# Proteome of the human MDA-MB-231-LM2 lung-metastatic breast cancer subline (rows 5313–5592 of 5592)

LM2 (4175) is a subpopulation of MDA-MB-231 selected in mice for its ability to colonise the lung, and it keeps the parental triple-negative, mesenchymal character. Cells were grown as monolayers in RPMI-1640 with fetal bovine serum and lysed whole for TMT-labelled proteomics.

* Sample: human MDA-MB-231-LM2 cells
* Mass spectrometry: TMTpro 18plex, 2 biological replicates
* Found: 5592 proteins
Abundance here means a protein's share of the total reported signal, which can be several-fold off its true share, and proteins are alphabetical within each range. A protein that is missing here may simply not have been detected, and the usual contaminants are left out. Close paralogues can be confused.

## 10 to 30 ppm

| gene | protein |
| --- | --- |
| ABHD13 | Protein ABHD13 |
| AGR3 | Anterior gradient protein 3 |
| ANKLE2 | Ankyrin repeat and LEM domain-containing protein 2 |
| ANKRD22 | Ankyrin repeat domain-containing protein 22 |
| ARL8A | ADP-ribosylation factor-like protein 8A |
| ASF1A | Histone chaperone ASF1A |
| ATP11A | Phospholipid-transporting ATPase IH |
| ATP13A3 | Polyamine-transporting ATPase 13A3 |
| ATP2B3 | Plasma membrane calcium-transporting ATPase 3 |
| ATP6V0A2 | V-type proton ATPase 116 kDa subunit a 2 |
| ATXN7L3B | Ataxin-7-like protein 3B |
| BCKDHA | 2-oxoisovalerate dehydrogenase subunit alpha, mitochondrial |
| BPGM | Bisphosphoglycerate mutase |
| BRDT | Bromodomain testis-specific protein |
| BRI3BP | BRI3-binding protein |
| C19orf25 | UPF0449 protein C19orf25 |
| C8orf33 | UPF0488 protein C8orf33 |
| CAMK2B | Calcium/calmodulin-dependent protein kinase type II subunit beta |
| CARD14 | Caspase recruitment domain-containing protein 14 |
| CDH1 | Cadherin-1 |
| CDK11A | Cyclin-dependent kinase 11A |
| CDS2 | Phosphatidate cytidylyltransferase 2 |
| CEP41 | Centrosomal protein of 41 kDa |
| CFAP298 | Cilia- and flagella-associated protein 298 |
| CHD9 | Chromodomain-helicase-DNA-binding protein 9 |
| CLCA2 | Calcium-activated chloride channel regulator 2 |
| CLK3 | Dual specificity protein kinase CLK3 |
| CLN5 | Bis(monoacylglycero)phosphate synthase CLN5 |
| COLEC12 | Collectin-12 |
| CREG1 | Protein CREG1 |
| CXADR | Coxsackievirus and adenovirus receptor |
| CYB561 | Transmembrane ascorbate-dependent reductase CYB561 |
| CYFIP2 | Cytoplasmic FMR1-interacting protein 2 |
| DCP2 | m7GpppN-mRNA hydrolase |
| DENND2D | DENN domain-containing protein 2D |
| DHRS11 | Dehydrogenase/reductase SDR family member 11 |
| DMD | Dystrophin |
| DMXL2 | DmX-like protein 2 |
| DNMT3A | DNA (cytosine-5)-methyltransferase 3A |
| DNMT3B | DNA (cytosine-5)-methyltransferase 3B |
| DOCK6 | Dedicator of cytokinesis protein 6 |
| DOHH | Deoxyhypusine hydroxylase |
| DPAGT1 | UDP-N-acetylglucosamine--dolichyl-phosphate N-acetylglucosaminephosphotransferase |
| DPM3 | Dolichol-phosphate mannosyltransferase subunit 3 |
| DYSF | Dysferlin |
| ELF3 | ETS-related transcription factor Elf-3 |
| ELMO1 | Engulfment and cell motility protein 1 |
| ELMO3 | Engulfment and cell motility protein 3 |
| EMC2 | ER membrane protein complex subunit 2 |
| EMD | Emerin |
| EML3 | Echinoderm microtubule-associated protein-like 3 |
| ENAM | Enamelin |
| ERO1B | ERO1-like protein beta |
| ESRP2 | Epithelial splicing regulatory protein 2 |
| EXPH5 | Exophilin-5 |
| FAM234A | Protein FAM234A |
| FAM241B | Protein FAM241B |
| FAM3A | Protein FAM3A |
| FANCG | Fanconi anemia group G protein |
| FBXW11 | F-box/WD repeat-containing protein 11 |
| FBXW2 | F-box/WD repeat-containing protein 2 |
| FHIP1B | FHF complex subunit HOOK-interacting protein 1B |
| FHIP2B | FHF complex subunit HOOK-interacting protein 2B |
| FLVCR1 | Choline/ethanolamine transporter FLVCR1 |
| FN3K | Fructosamine-3-kinase |
| FRK | Tyrosine-protein kinase FRK |
| GGT7 | Glutathione hydrolase 7 |
| GNB4 | Guanine nucleotide-binding protein subunit beta-4 |
| GOLT1B | Vesicle transport protein GOT1B |
| GPBP1L1 | Vasculin-like protein 1 |
| GPX4 | Phospholipid hydroperoxide glutathione peroxidase GPX4 |
| GSDMD | Gasdermin-D |
| HAUS8 | HAUS augmin-like complex subunit 8 |
| HGD | Homogentisate 1,2-dioxygenase |
| HMG20A | High mobility group protein 20A |
| HMGN5 | High mobility group nucleosome-binding domain-containing protein 5 |
| HSPA2 | Heat shock-related 70 kDa protein 2 |
| IFRD2 | Interferon-related developmental regulator 2 |
| IMPACT | Protein IMPACT |
| IQSEC1 | IQ motif and SEC7 domain-containing protein 1 |
| ISOC2 | Isochorismatase domain-containing protein 2 |
| IVNS1ABP | Influenza virus NS1A-binding protein |
| KAT8 | Histone acetyltransferase KAT8 |
| KIF1B | Kinesin-like protein KIF1B |
| KLC3 | Kinesin light chain 3 |
| KLHL13 | Kelch-like protein 13 |
| L2HGDH | L-2-hydroxyglutarate dehydrogenase, mitochondrial |
| LAMTOR3 | Ragulator complex protein LAMTOR3 |
| LARP1B | La-related protein 1B |
| LIN7C | Protein lin-7 homolog C |
| LSM1 | U6 snRNA-associated Sm-like protein LSm1 |
| MAF1 | Repressor of RNA polymerase III transcription MAF1 homolog |
| MAGEB2 | Melanoma-associated antigen B2 |
| MAGEC2 | Melanoma-associated antigen C2 |
| MAGED1 | Melanoma-associated antigen D1 |
| MAP3K11 | Mitogen-activated protein kinase kinase kinase 11 |
| MAP4K2 | Mitogen-activated protein kinase kinase kinase kinase 2 |
| MAPK12 | Mitogen-activated protein kinase 12 |
| MAPK8IP3 | C-Jun-amino-terminal kinase-interacting protein 3 |
| MAPT | Microtubule-associated protein tau |
| MBOAT2 | Membrane-bound glycerophospholipid O-acyltransferase 2 |
| MFSD6 | Major facilitator superfamily domain-containing protein 6 |
| MIEN1 | Migration and invasion enhancer 1 |
| MINK1 | Misshapen-like kinase 1 |
| MPP2 | MAGUK p55 subfamily member 2 |
| MPPE1 | Metallophosphoesterase 1 |
| MRPL21 | Large ribosomal subunit protein bL21m |
| MRPL35 | Large ribosomal subunit protein bL35m |
| MRPL42 | Large ribosomal subunit protein mL42 |
| MRPS10 | Small ribosomal subunit protein uS10m |
| MRPS12 | Small ribosomal subunit protein uS12m |
| MT1E | Metallothionein-1E |
| MTA3 | Metastasis-associated protein MTA3 |
| MTHFS | 5-formyltetrahydrofolate cyclo-ligase |
| NEBL | Nebulette |
| NF2 | Merlin |
| NOP16 | Nucleolar protein 16 |
| NR2C2AP | Nuclear receptor 2C2-associated protein |
| NUDT9 | ADP-ribose pyrophosphatase, mitochondrial |
| NUMBL | Numb-like protein |
| OCLN | Occludin |
| PACS2 | Phosphofurin acidic cluster sorting protein 2 |
| PACSIN1 | Protein kinase C and casein kinase substrate in neurons protein 1 |
| PARL | Presenilin-associated rhomboid-like protein, mitochondrial |
| PDK1 | [Pyruvate dehydrogenase (acetyl-transferring)] kinase isozyme 1, mitochondrial |
| PEX11A | Peroxisomal membrane protein 11A |
| PEX19 | Peroxisomal biogenesis factor 19 |
| PIGN | GPI ethanolamine phosphate transferase 1 |
| PIGU | GPI-anchor transamidase component PIGU |
| PLD2 | Phospholipase D2 |
| PLGRKT | Plasminogen receptor (KT) |
| PLK1 | Serine/threonine-protein kinase PLK1 |
| PLPP6 | Polyisoprenoid diphosphate/phosphate phosphohydrolase PLPP6 |
| PNPLA4 | Patatin-like phospholipase domain-containing protein 4 |
| POLE4 | DNA polymerase epsilon subunit 4 |
| PPP3CC | Serine/threonine-protein phosphatase 2B catalytic subunit gamma isoform |
| PRKAB2 | 5'-AMP-activated protein kinase subunit beta-2 |
| PRKAR1B | cAMP-dependent protein kinase type I-beta regulatory subunit |
| PRKCZ | Protein kinase C zeta type |
| PRPF39 | Pre-mRNA-processing factor 39 |
| PTGFRN | Prostaglandin F2 receptor negative regulator |
| PTK6 | Protein-tyrosine kinase 6 |
| PTP4A2 | Protein tyrosine phosphatase type IVA 2 |
| PYHIN1 | Pyrin and HIN domain-containing protein 1 |
| RAB11FIP5 | Rab11 family-interacting protein 5 |
| RAB12 | Ras-related protein Rab-12 |
| RABEPK | Rab9 effector protein with kelch motifs |
| RANBP10 | Ran-binding protein 10 |
| RAP1GAP | Rap1 GTPase-activating protein 1 |
| RBFA | Putative ribosome-binding factor A, mitochondrial |
| RBMS1 | RNA-binding motif, single-stranded-interacting protein 1 |
| REPS2 | RalBP1-associated Eps domain-containing protein 2 |
| RMND5B | E3 ubiquitin-protein transferase RMND5B |
| RPL36AL | Ribosomal protein eL42-like |
| RPS6KB2 | Ribosomal protein S6 kinase beta-2 |
| RPUSD2 | Pseudouridylate synthase RPUSD2 |
| RRAS | Ras-related protein R-Ras |
| RSBN1 | Lysine-specific demethylase 9 |
| RTTN | Rotatin |
| RWDD1 | RWD domain-containing protein 1 |
| SAMD9L | Sterile alpha motif domain-containing protein 9-like |
| SCAF8 | SR-related and CTD-associated factor 8 |
| SCAMP1 | Secretory carrier-associated membrane protein 1 |
| SCAMP2 | Secretory carrier-associated membrane protein 2 |
| SENP3 | Sentrin-specific protease 3 |
| SEPTIN6 | Septin-6 |
| SH3BP5L | SH3 domain-binding protein 5-like |
| SHKBP1 | SH3KBP1-binding protein 1 |
| SKA3 | Spindle and kinetochore-associated protein 3 |
| SLC30A9 | Proton-coupled zinc antiporter SLC30A9, mitochondrial |
| SLC35A2 | UDP-galactose translocator |
| SLC35F6 | Solute carrier family 35 member F6 |
| SLC37A4 | Glucose-6-phosphate exchanger SLC37A4 |
| SLC44A1 | Choline transporter-like protein 1 |
| SNRPB2 | U2 small nuclear ribonucleoprotein B'' |
| SNRPD1 | Small nuclear ribonucleoprotein Sm D1 |
| SRCAP | Helicase SRCAP |
| ST3GAL4 | CMP-N-acetylneuraminate-beta-galactosamide-alpha-2,3-sialyltransferase 4 |
| STARD3 | StAR-related lipid transfer protein 3 |
| STK36 | Serine/threonine-protein kinase 36 |
| STRN4 | Striatin-4 |
| STX6 | Syntaxin-6 |
| STXBP5 | Syntaxin-binding protein 5 |
| SUOX | Sulfite oxidase, mitochondrial |
| SYTL1 | Synaptotagmin-like protein 1 |
| TBC1D8B | TBC1 domain family member 8B |
| TEAD3 | Transcriptional enhancer factor TEF-5 |
| TIMM21 | Mitochondrial import inner membrane translocase subunit Tim21 |
| TMEM132A | Transmembrane protein 132A |
| TMEM208 | Transmembrane protein 208 |
| TMEM230 | Transmembrane protein 230 |
| TMEM62 | Transmembrane protein 62 |
| TMSB10 | Thymosin beta-10 |
| TOR3A | Torsin-3A |
| TRIM4 | E3 ubiquitin-protein ligase TRIM4 |
| TRMT61A | tRNA (adenine(58)-N(1))-methyltransferase catalytic subunit TRMT61A |
| TSC22D1 | TSC22 domain family protein 1 |
| TSEN15 | tRNA-splicing endonuclease subunit Sen15 |
| TST | Thiosulfate sulfurtransferase |
| TTC3 | E3 ubiquitin-protein ligase TTC3 |
| TTC7A | Tetratricopeptide repeat protein 7A |
| TUBB1 | Tubulin beta-1 chain |
| TXNRD2 | Thioredoxin reductase 2, mitochondrial |
| UQCRH | Cytochrome b-c1 complex subunit 6, mitochondrial |
| VAMP2 | Vesicle-associated membrane protein 2 |
| VASN | Vasorin |
| YBX2 | Y-box-binding protein 2 |
| ZBTB7B | Zinc finger and BTB domain-containing protein 7B |
| ZFYVE19 | Abscission/NoCut checkpoint regulator |
| ZHX3 | Zinc fingers and homeoboxes protein 3 |
| ZMIZ1 | Zinc finger MIZ domain-containing protein 1 |
| ZMIZ2 | Zinc finger MIZ domain-containing protein 2 |
| ZNF346 | Zinc finger protein 346 |
| ZNF532 | Zinc finger protein 532 |
| ZNF806 | Zinc finger protein 806 |

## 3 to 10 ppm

| gene | protein name |
| --- | --- |
| ADCY6 | Adenylate cyclase type 6 |
| ADSS1 | Adenylosuccinate synthetase isozyme 1 |
| AKR1C1 | Aldo-keto reductase family 1 member C1 |
| ALDH1L1 | Cytosolic 10-formyltetrahydrofolate dehydrogenase |
| ARHGEF5 | Rho guanine nucleotide exchange factor 5 |
| ATF2 | Cyclic AMP-dependent transcription factor ATF-2 |
| ATP6V0A4 | V-type proton ATPase 116 kDa subunit a 4 |
| C12orf57 | Protein C10 |
| CDKL1 | Cyclin-dependent kinase-like 1 |
| CENPX | Centromere protein X |
| CNOT6L | CCR4-NOT transcription complex subunit 6-like |
| CSNK1D | Casein kinase I isoform delta |
| CTAGE1 | cTAGE family member 2 |
| CTAGE8 | cTAGE family member 8 |
| CTSH | Pro-cathepsin H |
| CTSZ | Cathepsin Z |
| DPYSL3 | Dihydropyrimidinase-related protein 3 |
| EPHB4 | Ephrin type-B receptor 4 |
| FBLL1 | RNA 2'-O-methyltransferase FBLL1 |
| FBXL2 | F-box/LRR-repeat protein 2 |
| FBXO6 | F-box only protein 6 |
| GCAT | 2-amino-3-ketobutyrate coenzyme A ligase, mitochondrial |
| GLS2 | Glutaminase liver isoform, mitochondrial |
| GNAI3 | Guanine nucleotide-binding protein G(i) subunit alpha-3 |
| H3-4 | Histone H3.1t |
| HERPUD1 | Homocysteine-responsive endoplasmic reticulum-resident ubiquitin-like domain member 1 protein |
| HOMER1 | Homer protein homolog 1 |
| IRX2 | Iroquois-class homeodomain protein IRX-2 |
| KATNAL1 | Katanin p60 ATPase-containing subunit A-like 1 |
| KIF13A | Kinesin-like protein KIF13A |
| KLC4 | Kinesin light chain 4 |
| KLF5 | Krueppel-like factor 5 |
| MMP24OS | Protein MMP24OS |
| MPV17 | Mitochondrial inner membrane protein Mpv17 |
| MRPL10 | Large ribosomal subunit protein uL10m |
| MSI1 | RNA-binding protein Musashi homolog 1 |
| MT-CYB | Cytochrome b |
| NCK2 | Cytoplasmic protein NCK2 |
| NDEL1 | Nuclear distribution protein nudE-like 1 |
| NFIB | Nuclear factor 1 B-type |
| NUMB | Protein numb homolog |
| OGDHL | 2-oxoglutarate dehydrogenase-like, mitochondrial |
| OSBP2 | Oxysterol-binding protein 2 |
| OSBPL11 | Oxysterol-binding protein-related protein 11 |
| PGK2 | Phosphoglycerate kinase 2 |
| PPFIA3 | Liprin-alpha-3 |
| RAPGEF2 | Rap guanine nucleotide exchange factor 2 |
| RASA2 | Ras GTPase-activating protein 2 |
| RING1 | E3 ubiquitin-protein ligase RING1 |
| RPL36A | Large ribosomal subunit protein eL42 |
| RTN1 | Reticulon-1 |
| SLC11A2 | Natural resistance-associated macrophage protein 2 |
| SMPDL3B | Acid sphingomyelinase-like phosphodiesterase 3b |
| STX10 | Syntaxin-10 |
| TBC1D30 | TBC1 domain family member 30 |
| TFAP2D | Transcription factor AP-2-delta |
| TLE3 | Transducin-like enhancer protein 3 |
| TOP1MT | DNA topoisomerase I, mitochondrial |
| TSC22D2 | TSC22 domain family protein 2 |
| TUBB8 | Tubulin beta-8 chain |
| UBE2D2 | Ubiquitin-conjugating enzyme E2 D2 |
| VAMP3 | Vesicle-associated membrane protein 3 |
| YY2 | Transcription factor YY2 |
| ZNF330 | Zinc finger protein 330 |

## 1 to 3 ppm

| gene name | protein |
| --- | --- |
| RAB11A | Ras-related protein Rab-11A |